ccdc62 (Coiled-coil domain-containing 62) in Danio rerio

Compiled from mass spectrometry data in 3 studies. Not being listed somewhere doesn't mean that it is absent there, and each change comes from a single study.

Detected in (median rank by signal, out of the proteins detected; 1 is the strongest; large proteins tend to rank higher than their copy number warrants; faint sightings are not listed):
- sperm	no. 150 of 4700 (1 study)
- testis	no. 700 of 1100 (1 study)
- larval trunk	no. 3800 of 5700 (1 study)